**UvrABC system protein C (uvrC) in Zymomonas mobilis**

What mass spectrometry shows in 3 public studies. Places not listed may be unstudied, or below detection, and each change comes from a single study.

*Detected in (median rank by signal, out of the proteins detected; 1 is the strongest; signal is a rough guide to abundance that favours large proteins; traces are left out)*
• cultured cells	#920 of 1500 (1 study)

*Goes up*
• minimal vs rich medium, anaerobic, growth phase [Zymomonas mobilis ZM4 cells grown in minimal medium with glucose vs Zymomonas mobilis ZM4 cells grown in rich medium with glucose]: quantified only in MMG anaerobic growth (n=3)
• 0.6 M ethanol vs untreated minimal medium [Zymomonas mobilis ZM4 cultures grown anaerobically]: 4-fold (n=3)
• 0.1 M isobutanol vs untreated minimal medium [Zymomonas mobilis ZM4 cultures grown anaerobically]: 2.9-fold (n=4)
• 0.15 M isobutanol vs untreated minimal medium [Zymomonas mobilis ZM4 cultures grown anaerobically]: 4-fold (n=4)